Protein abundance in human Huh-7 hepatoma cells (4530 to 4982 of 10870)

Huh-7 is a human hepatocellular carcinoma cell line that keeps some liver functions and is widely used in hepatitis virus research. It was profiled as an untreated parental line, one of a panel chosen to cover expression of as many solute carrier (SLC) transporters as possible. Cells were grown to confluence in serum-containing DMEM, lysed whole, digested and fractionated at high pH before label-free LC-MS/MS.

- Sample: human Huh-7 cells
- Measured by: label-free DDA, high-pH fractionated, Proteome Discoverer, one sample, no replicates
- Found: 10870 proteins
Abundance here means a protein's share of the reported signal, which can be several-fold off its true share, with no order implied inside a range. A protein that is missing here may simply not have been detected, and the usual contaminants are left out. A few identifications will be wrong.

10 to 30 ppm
gene	protein
ABCB6	ATP-binding cassette sub-family B member 6
ABL1	Tyrosine-protein kinase ABL1
ACADS	Short-chain specific acyl-CoA dehydrogenase, mitochondrial
ADAM17	Disintegrin and metalloproteinase domain-containing protein 17
AKAP10	A-kinase anchor protein 10, mitochondrial
AKT2	RAC-beta serine/threonine-protein kinase
ALMS1	Centrosome-associated protein ALMS1
AMMECR1	Nuclear protein AMMECR1
AMOTL2	Angiomotin-like protein 2
AMT	Aminomethyltransferase, mitochondrial
ANAPC4	Anaphase-promoting complex subunit 4
AP2S1	AP-2 complex subunit sigma
APC	Adenomatous polyposis coli protein
AREL1	Apoptosis-resistant E3 ubiquitin protein ligase 1
ARGLU1	Arginine and glutamate-rich protein 1
ARHGEF11	Rho guanine nucleotide exchange factor 11
ARHGEF28	Rho guanine nucleotide exchange factor 28
ARHGEF5	Rho guanine nucleotide exchange factor 5
ARMC1	Armadillo repeat-containing protein 1
ARPIN	Arpin
ASAP2	Arf-GAP with SH3 domain, ANK repeat and PH domain-containing protein 2
ASAP3	Arf-GAP with SH3 domain, ANK repeat and PH domain-containing protein 3
ASH1L	Histone-lysine N-methyltransferase ASH1L
ATG9A	Autophagy-related protein 9A
ATP13A3	Polyamine-transporting ATPase 13A3
ATP9A	Probable phospholipid-transporting ATPase IIA
AVL9	Late secretory pathway protein AVL9 homolog
B3GLCT	Beta-1,3-glucosyltransferase
B4GALT4	Beta-1,4-galactosyltransferase 4
BABAM2	BRISC and BRCA1-A complex member 2
BCAP29	B-cell receptor-associated protein 29
BCAS3	BCAS3 microtubule associated cell migration factor
BCKDK	Branched-chain alpha-ketoacid dehydrogenase kinase
BCL10	B-cell lymphoma/leukemia 10
BCL9L	B-cell CLL/lymphoma 9-like protein
BET1	BET1 homolog
BMP2K	BMP-2-inducible protein kinase
BORCS5	BLOC-1-related complex subunit 5
BORCS6	BLOC-1-related complex subunit 6
BRAP	BRCA1-associated protein
BSDC1	BSD domain-containing protein 1
BUD23	18S rRNA (guanine-N(7))-methyltransferase
C2CD5	C2 domain-containing protein 5
CACUL1	CDK2-associated and cullin domain-containing protein 1
CADM4	Cell adhesion molecule 4
CAMK2G	Calcium/calmodulin-dependent protein kinase type II subunit gamma
CAND2	Cullin-associated NEDD8-dissociated protein 2
CARS2	Probable cysteine--tRNA ligase, mitochondrial
CASC3	Protein CASC3
CASP4	Caspase-4
CASP9	Caspase-9
CBLL1	E3 ubiquitin-protein ligase Hakai
CCDC137	Coiled-coil domain-containing protein 137
CDC7	Cell division cycle 7-related protein kinase
CDCA5	Sororin
CDH17	Cadherin-17
CDKN2AIPNL	CDKN2AIP N-terminal-like protein
CDKN2B	Cyclin-dependent kinase 4 inhibitor B
CDS2	Phosphatidate cytidylyltransferase 2
CENPB	Major centromere autoantigen B
CEPT1	Choline/ethanolaminephosphotransferase 1
CETN2	Centrin-2
CHD3	Chromodomain-helicase-DNA-binding protein 3
CHPF	Chondroitin sulfate synthase 2
CLK3	Dual specificity protein kinase CLK3
CLPTM1L	Lipid scramblase CLPTM1L
CMC2	COX assembly mitochondrial protein 2 homolog
CNOT4	CCR4-NOT transcription complex subunit 4
COA7	Cytochrome c oxidase assembly factor 7
COL12A1	Collagen alpha-1(XII) chain
COL1A2	Collagen alpha-2(I) chain
COQ5	2-methoxy-6-polyprenyl-1,4-benzoquinol methylase, mitochondrial
CPNE8	Copine-8
CRTC2	CREB-regulated transcription coactivator 2
CSNK1D	Casein kinase I isoform delta
CSPG4	Chondroitin sulfate proteoglycan 4
CTSH	Pro-cathepsin H
CTU2	Cytoplasmic tRNA 2-thiolation protein 2
CUTA	Protein CutA
CUX1	Homeobox protein cut-like 1
CWC25	Pre-mRNA-splicing factor CWC25 homolog
DCAF8	DDB1- and CUL4-associated factor 8
DCP1B	mRNA-decapping enzyme 1B
DDX55	ATP-dependent RNA helicase DDX55
DENND10	DENN domain-containing protein 10
DGAT1	Diacylglycerol O-acyltransferase 1
DIP2A	Disco-interacting protein 2 homolog A
DNAJC16	DnaJ homolog subfamily C member 16
DRAP1	Dr1-associated corepressor
DTD2	D-aminoacyl-tRNA deacylase 2
DYNLT1	Dynein light chain Tctex-type 1
DYSF	Dysferlin
E2F4	Transcription factor E2F4
EEF1A2	Elongation factor 1-alpha 2
EEF2K	Eukaryotic elongation factor 2 kinase
EEF2KMT	Protein-lysine N-methyltransferase EEF2KMT
EIPR1	EARP and GARP complex-interacting protein 1
ELF2	ETS-related transcription factor Elf-2
ELOF1	Transcription elongation factor 1 homolog
EML3	Echinoderm microtubule-associated protein-like 3
ENDOG	Endonuclease G, mitochondrial
EOGT	EGF domain-specific O-linked N-acetylglucosamine transferase
EPB41L4B	Band 4.1-like protein 4B
EXT2	Exostosin-2
FAM177A1	Protein FAM177A1
FAM83G	Protein FAM83G
FBLN1	Fibulin-1
FCF1	rRNA-processing protein FCF1 homolog
FCGBP	IgGFc-binding protein
FEZ2	Fasciculation and elongation protein zeta-2
FGFR3	Fibroblast growth factor receptor 3
FKBP14	Peptidyl-prolyl cis-trans isomerase FKBP14
FLVCR1	Choline/ethanolamine transporter FLVCR1
FMNL2	Formin-like protein 2
FOXP1	Forkhead box protein P1
FOXP4	Forkhead box protein P4
FRMD8	FERM domain-containing protein 8
FTSJ1	tRNA (cytidine(32)/guanosine(34)-2'-O)-methyltransferase
FUCA2	Plasma alpha-L-fucosidase
FXN	Frataxin, mitochondrial
FZD5	Frizzled-5
GALNS	N-acetylgalactosamine-6-sulfatase
GALNT7	N-acetylgalactosaminyltransferase 7
GCFC2	Intron Large complex component GCFC2
GDAP2	Ganglioside-induced differentiation-associated protein 2
GGA2	ADP-ribosylation factor-binding protein GGA2
GLRX	Glutaredoxin-1
GMNN	Geminin
GNA12	Guanine nucleotide-binding protein subunit alpha-12
GNAI1	Guanine nucleotide-binding protein G(i) subunit alpha-1
GNB4	Guanine nucleotide-binding protein subunit beta-4
GOLM1	Golgi membrane protein 1
GOLM2	Protein GOLM2
GOLPH3L	Golgi phosphoprotein 3-like
GPATCH1	G patch domain-containing protein 1
GPATCH8	G patch domain-containing protein 8
GPR89B	Golgi pH regulator B
GPSM1	G-protein-signaling modulator 1
GRB7	Growth factor receptor-bound protein 7
GREB1L	GREB1-like protein
GRHL2	Grainyhead-like protein 2 homolog
GSDME	Gasdermin-E
GSTCD	Glutathione S-transferase C-terminal domain-containing protein
HAUS4	HAUS augmin-like complex subunit 4
HDDC3	Guanosine-3',5'-bis(diphosphate) 3'-pyrophosphohydrolase MESH1
HEG1	Protein HEG homolog 1
HID1	Protein HID1
HINT3	Adenosine 5'-monophosphoramidase HINT3
HOMER1	Homer protein homolog 1
HPF1	Histone PARylation factor 1
HUS1	Checkpoint protein HUS1
IER3IP1	Immediate early response 3-interacting protein 1
IFRD1	Interferon-related developmental regulator 1
IFT57	Intraflagellar transport protein 57 homolog
IGSF3	Immunoglobulin superfamily member 3
IGSF8	Immunoglobulin superfamily member 8
IKBKB	Inhibitor of nuclear factor kappa-B kinase subunit beta
IL13RA1	Interleukin-13 receptor subunit alpha-1
INPP5F	Phosphatidylinositide phosphatase SAC2
INTS7	Integrator complex subunit 7
INTS9	Integrator complex subunit 9
IPO13	Importin-13
ISCA1	Iron-sulfur cluster assembly 1 homolog, mitochondrial
ITGB4	Integrin beta-4
ITPKC	Inositol-trisphosphate 3-kinase C
JAGN1	Protein jagunal homolog 1
JMY	Junction-mediating and -regulatory protein
KANSL3	KAT8 regulatory NSL complex subunit 3
KAT8	Histone acetyltransferase KAT8
KATNA1	Katanin p60 ATPase-containing subunit A1
KCTD9	BTB/POZ domain-containing protein KCTD9
KHDRBS3	KH domain-containing, RNA-binding, signal transduction-associated protein 3
KIF13A	Kinesin-like protein KIF13A
KIF16B	Kinesin-like protein KIF16B
KIF5C	Kinesin heavy chain isoform 5C
KIFAP3	Kinesin-associated protein 3
KIFC3	Kinesin-like protein KIFC3
KLHDC4	Kelch domain-containing protein 4
KLHL7	Kelch-like protein 7
L1CAM	Neural cell adhesion molecule L1
LANCL2	LanC-like protein 2
LATS1	Serine/threonine-protein kinase LATS1
LENG1	Leukocyte receptor cluster member 1
LIMK2	LIM domain kinase 2
LIN54	Protein lin-54 homolog
LIN7A	Protein lin-7 homolog A
LIPC	Hepatic triacylglycerol lipase
LPGAT1	Acyl-CoA:lysophosphatidylglycerol acyltransferase 1
LPXN	Leupaxin
LRP10	Low-density lipoprotein receptor-related protein 10
LRRC42	Leucine-rich repeat-containing protein 42
LRRC8B	Volume-regulated anion channel subunit LRRC8B
LRRC8D	Volume-regulated anion channel subunit LRRC8D
MACO1	Macoilin
MADD	MAP kinase-activating death domain protein
MAP1A	Microtubule-associated protein 1A
MAP4K3	Mitogen-activated protein kinase kinase kinase kinase 3
MAPK8	Mitogen-activated protein kinase 8
MARS2	Methionine--tRNA ligase, mitochondrial
MASP1	Mannan-binding lectin serine protease 1
MASTL	Serine/threonine-protein kinase greatwall
MBD2	Methyl-CpG-binding domain protein 2
MBLAC2	Acyl-coenzyme A thioesterase MBLAC2
MBNL3	Muscleblind-like protein 3
MED18	Mediator of RNA polymerase II transcription subunit 18
MELTF	Melanotransferrin
METTL5	rRNA N(6)-adenosine-methyltransferase METTL5
MGAT5	Alpha-1,6-mannosylglycoprotein 6-beta-N-acetylglucosaminyltransferase A
MGRN1	E3 ubiquitin-protein ligase MGRN1
MICU1	Calcium uptake protein 1, mitochondrial
MINPP1	Multiple inositol polyphosphate phosphatase 1
MLST8	Target of rapamycin complex subunit LST8
MLYCD	Malonyl-CoA decarboxylase, mitochondrial
MMGT1	ER membrane protein complex subunit 5
MON1A	Vacuolar fusion protein MON1 homolog A
MOSPD2	Motile sperm domain-containing protein 2
MPHOSPH6	M-phase phosphoprotein 6
MPP2	MAGUK p55 subfamily member 2
MRM1	rRNA methyltransferase 1, mitochondrial
MRPL48	Large ribosomal subunit protein mL48
MRPL57	Large ribosomal subunit protein mL63
MRPS11	Small ribosomal subunit protein uS11m
MRPS12	Small ribosomal subunit protein uS12m
MRPS21	Small ribosomal subunit protein bS21m
MRPS33	Small ribosomal subunit protein mS33
MTFR1	Mitochondrial fission regulator 1
MTG1	Mitochondrial ribosome-associated GTPase 1
MTMR14	Phosphatidylinositol-3,5-bisphosphate 3-phosphatase MTMR14
MTMR3	Phosphatidylinositol-3,5-bisphosphate 3-phosphatase MTMR3
MTSS2	Protein MTSS 2
MYO5B	Unconventional myosin-Vb
MYORG	Myogenesis-regulating glycosidase
N4BP2	NEDD4-binding protein 2
NADSYN1	Glutamine-dependent NAD(+) synthetase
NAV2	Neuron navigator 2
NAXD	ATP-dependent (S)-NAD(P)H-hydrate dehydratase
NBEAL1	Neurobeachin-like protein 1
NDFIP1	NEDD4 family-interacting protein 1
NDUFAF3	NADH dehydrogenase [ubiquinone] 1 alpha subcomplex assembly factor 3
NDUFS4	NADH dehydrogenase [ubiquinone] iron-sulfur protein 4, mitochondrial
NEDD1	Protein NEDD1
NEK1	Serine/threonine-protein kinase Nek1
NEURL4	Neuralized-like protein 4
NFATC2IP	NFATC2-interacting protein
NIPSNAP3A	Protein NipSnap homolog 3A
NME7	Nucleoside diphosphate kinase homolog 7
NMNAT1	Nicotinamide/nicotinic acid mononucleotide adenylyltransferase 1
NOS1AP	Carboxyl-terminal PDZ ligand of neuronal nitric oxide synthase protein
NPR2	Atrial natriuretic peptide receptor 2
NR2C2	Nuclear receptor subfamily 2 group C member 2
NUDT16	U8 snoRNA-decapping enzyme
NUDT19	Acyl-coenzyme A diphosphatase NUDT19
OBI1	ORC ubiquitin ligase 1
OPTN	Optineurin
ORC1	Origin recognition complex subunit 1
ORC6	Origin recognition complex subunit 6
ORMDL3	ORM1-like protein 3
OSBPL6	Oxysterol-binding protein-related protein 6
OTUD6B	Deubiquitinase OTUD6B
P2RX4	P2X purinoceptor 4
PARP14	Protein mono-ADP-ribosyltransferase PARP14
PATZ1	POZ-, AT hook-, and zinc finger-containing protein 1
PDE5A	cGMP-specific 3',5'-cyclic phosphodiesterase
PDXP	Chronophin
PEA15	Astrocytic phosphoprotein PEA-15
PEAK1	Inactive tyrosine-protein kinase PEAK1
PEX13	Peroxisomal membrane protein PEX13
PEX3	Peroxisomal biogenesis factor 3
PFKFB2	6-phosphofructo-2-kinase/fructose-2,6-bisphosphatase 2
PHF10	PHD finger protein 10
PHF14	PHD finger protein 14
PHF2	Lysine-specific demethylase PHF2
PHF23	PHD finger protein 23
PHYHIPL	Phytanoyl-CoA hydroxylase-interacting protein-like
PIP4K2B	Phosphatidylinositol 5-phosphate 4-kinase type-2 beta
PIP5K1A	Phosphatidylinositol 4-phosphate 5-kinase type-1 alpha
PKD2	Polycystin-2
PKP3	Plakophilin-3
PLA2G12B	Group XIIB secretory phospholipase A2-like protein
PLD2	Phospholipase D2
PLEKHB2	Pleckstrin homology domain-containing family B member 2
PLSCR1	Phospholipid scramblase 1
PNPLA2	Patatin-like phospholipase domain-containing protein 2
POLD3	DNA polymerase delta subunit 3
POLR2H	DNA-directed RNA polymerases I, II, and III subunit RPABC3
POLR3E	DNA-directed RNA polymerase III subunit RPC5
PPIL3	Peptidyl-prolyl cis-trans isomerase-like 3
PPM1H	Protein phosphatase 1H
PPP3CC	Serine/threonine-protein phosphatase 2B catalytic subunit gamma isoform
PPP4R3B	Serine/threonine-protein phosphatase 4 regulatory subunit 3B
PRKAB2	5'-AMP-activated protein kinase subunit beta-2
PRKAG1	5'-AMP-activated protein kinase subunit gamma-1
PRKCA	Protein kinase C alpha type
PRORP	Mitochondrial ribonuclease P catalytic subunit
PSMG2	Proteasome assembly chaperone 2
PTDSS1	Phosphatidylserine synthase 1
PTGR2	Prostaglandin reductase 2
PTGR3	Prostaglandin reductase 3
PTPN13	Tyrosine-protein phosphatase non-receptor type 13
PTPN6	Tyrosine-protein phosphatase non-receptor type 6
PTPN9	Tyrosine-protein phosphatase non-receptor type 9
PTPRA	Receptor-type tyrosine-protein phosphatase alpha
PURA	Transcriptional activator protein Pur-alpha
PUS10	tRNA pseudouridine synthase Pus10
RAB31	Ras-related protein Rab-31
RAB5B	Ras-related protein Rab-5B
RABL3	Rab-like protein 3
RAD1	Cell cycle checkpoint protein RAD1
RAPGEF1	Rap guanine nucleotide exchange factor 1
RAPGEF2	Rap guanine nucleotide exchange factor 2
RBCK1	RanBP-type and C3HC4-type zinc finger-containing protein 1
RBIS	Ribosomal biogenesis factor
RBSN	Rabenosyn-5
RC3H1	Roquin-1
RDH14	Retinol dehydrogenase 14
RECQL4	ATP-dependent DNA helicase Q4
REL	Proto-oncogene c-Rel
RFK	Riboflavin kinase
RINT1	RAD50-interacting protein 1
RIOX1	Ribosomal oxygenase 1
RIPK2	Receptor-interacting serine/threonine-protein kinase 2
RNF14	E3 ubiquitin-protein ligase RNF14
RNF181	E3 ubiquitin-protein ligase RNF181
RNF2	E3 ubiquitin-protein ligase RING2
RPL26L1	Ribosomal protein uL24-like
RPS19BP1	Active regulator of SIRT1
RPS6KB1	Ribosomal protein S6 kinase beta-1
RPUSD2	Pseudouridylate synthase RPUSD2
RSRC2	Arginine/serine-rich coiled-coil protein 2
RTF2	Replication termination factor 2
SAPCD2	Suppressor APC domain-containing protein 2
SASH1	SAM and SH3 domain-containing protein 1
SENP1	Sentrin-specific protease 1
SEPHS2	Selenide, water dikinase 2
SEPSECS	O-phosphoseryl-tRNA(Sec) selenium transferase
SEPTIN6	Septin-6
SERINC1	Serine incorporator 1
SERPINF1	Pigment epithelium-derived factor
SGF29	SAGA-associated factor 29
SH3GLB2	Endophilin-B2
SHROOM3	Protein Shroom3
SLC12A9	Solute carrier family 12 member 9
SLC17A5	Sialin
SLC19A1	Reduced folate transporter
SLC19A3	Thiamine transporter 2
SLC25A15	Mitochondrial ornithine transporter 1
SLC31A1	High affinity copper uptake protein 1
SLC35A4	SLC35A4 upstream open reading frame protein
SLC7A2	Cationic amino acid transporter 2
SLIT2	Slit homolog 2 protein
SMC5	Structural maintenance of chromosomes protein 5
SMCR8	Guanine nucleotide exchange protein SMCR8
SMG5	Nonsense-mediated mRNA decay factor SMG5
SMYD2	N-lysine methyltransferase SMYD2
SNAPC4	snRNA-activating protein complex subunit 4
SNRPF	Small nuclear ribonucleoprotein F
SORT1	Sortilin
SP1	Transcription factor Sp1
SPARC	SPARC
SREK1	Splicing regulatory glutamine/lysine-rich protein 1
SRSF4	Serine/arginine-rich splicing factor 4
ST3GAL6	Type 2 lactosamine alpha-2,3-sialyltransferase
STAT6	Signal transducer and activator of transcription 6
STK3	Serine/threonine-protein kinase 3
STK38	Serine/threonine-protein kinase 38
STX17	Syntaxin-17
SUOX	Sulfite oxidase, mitochondrial
SUPT7L	STAGA complex 65 subunit gamma
SYNE1	Nesprin-1
SYNJ1	Synaptojanin-1
SYNM	Synemin
TAF13	Transcription initiation factor TFIID subunit 13
TAF5	Transcription initiation factor TFIID subunit 5
TAF6L	TAF6-like RNA polymerase II p300/CBP-associated factor-associated factor 65 kDa subunit 6L
TBC1D24	TBC1 domain family member 24
TBC1D8B	TBC1 domain family member 8B
TCF12	Transcription factor 12
TENT4B	Terminal nucleotidyltransferase 4B
TEP1	Telomerase protein component 1
TGFB1	Transforming growth factor beta-1 proprotein
TIMM10B	Mitochondrial import inner membrane translocase subunit Tim10 B
TJAP1	Tight junction-associated protein 1
TMA16	Translation machinery-associated protein 16
TMBIM6	Bax inhibitor 1
TMEM237	Transmembrane protein 237
TMEM263	Transmembrane protein 263
TMEM9	Proton-transporting V-type ATPase complex assembly regulator TMEM9
TNFAIP2	Tumor necrosis factor alpha-induced protein 2
TNFRSF12A	Tumor necrosis factor receptor superfamily member 12A
TNIP2	TNFAIP3-interacting protein 2
TPRKB	EKC/KEOPS complex subunit TPRKB
TRAFD1	TRAF-type zinc finger domain-containing protein 1
TRAPPC9	Trafficking protein particle complex subunit 9
TRIM11	E3 ubiquitin-protein ligase TRIM11
TRIM3	Tripartite motif-containing protein 3
TRMT10A	tRNA methyltransferase 10 homolog A
TRMT1L	tRNA (guanine(27)-N(2))-dimethyltransferase
TRMT5	tRNA (guanine(37)-N(1))-methyltransferase
TRMU	Mitochondrial tRNA-specific 2-thiouridylase 1
TSC22D4	TSC22 domain family protein 4
TSPAN10	Tetraspanin-10
TSPAN3	Tetraspanin-3
TTC13	Tetratricopeptide repeat protein 13
TTC19	Tetratricopeptide repeat protein 19, mitochondrial
TTI2	TELO2-interacting protein 2
TUT1	Speckle targeted PIP5K1A-regulated poly(A) polymerase
TXNDC11	Thioredoxin domain-containing protein 11
UBAC2	Ubiquitin-associated domain-containing protein 2
UBAP1	Ubiquitin-associated protein 1
UBE2J1	Ubiquitin-conjugating enzyme E2 J1
UBL7	Ubiquitin-like protein 7
UNC13B	Protein unc-13 homolog B
UPF3B	Regulator of nonsense transcripts 3B
USP13	Ubiquitin carboxyl-terminal hydrolase 13
USP25	Ubiquitin carboxyl-terminal hydrolase 25
USP3	Ubiquitin carboxyl-terminal hydrolase 3
USP32	Ubiquitin carboxyl-terminal hydrolase 32
USP37	Ubiquitin carboxyl-terminal hydrolase 37
USP4	Ubiquitin carboxyl-terminal hydrolase 4
UTP3	Something about silencing protein 10
VILL	Villin-like protein
VPS25	Vacuolar protein-sorting-associated protein 25
VPS35L	VPS35 endosomal protein-sorting factor-like
VPS37A	Vacuolar protein sorting-associated protein 37A
VPS37B	Vacuolar protein sorting-associated protein 37B
VPS41	Vacuolar protein sorting-associated protein 41 homolog
VPS72	Vacuolar protein sorting-associated protein 72 homolog
WASHC2A	WASH complex subunit 2A
WBP2	WW domain-binding protein 2
WDR37	WD repeat-containing protein 37
WDR45B	WD repeat domain phosphoinositide-interacting protein 3
WDR59	GATOR2 complex protein WDR59
WIPI2	WD repeat domain phosphoinositide-interacting protein 2
WWC1	Protein KIBRA
XPC	DNA repair protein complementing XP-C cells
YIPF3	Protein YIPF3
YIPF4	Protein YIPF4
YIPF5	Protein YIPF5
YIPF6	Protein YIPF6
YOD1	Ubiquitin thioesterase OTU1
ZBTB21	Zinc finger and BTB domain-containing protein 21
ZBTB40	Zinc finger and BTB domain-containing protein 40
ZC2HC1A	Zinc finger C2HC domain-containing protein 1A
ZDHHC20	Palmitoyltransferase ZDHHC20
ZFAND6	AN1-type zinc finger protein 6
ZFP91	E3 ubiquitin-protein ligase ZFP91
ZMYM1	Zinc finger MYM-type protein 1
ZNF462	Zinc finger protein 462
ZNF574	Zinc finger protein 574
ZNF629	Zinc finger protein 629
ZNF668	Zinc finger protein 668
ZNRF2	E3 ubiquitin-protein ligase ZNRF2
ZSWIM8	Zinc finger SWIM domain-containing protein 8